== Caenorhabditis elegans cysteine desulfurase (B0205.6) [O61741] ==

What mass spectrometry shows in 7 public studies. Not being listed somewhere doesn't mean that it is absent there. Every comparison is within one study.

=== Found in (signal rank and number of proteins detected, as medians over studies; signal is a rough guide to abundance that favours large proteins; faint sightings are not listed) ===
* young adult	#620 of 5400 (1 study)
* whole organism	#1200 of 4100 (2 studies, 1100 to 1300)
* whole body	#1400 of 5100 (3 studies, 1300 to 1500)
* dauer larva	#1200 of 3100 (1 study)
* larva	#1300 of 3300 (1 study)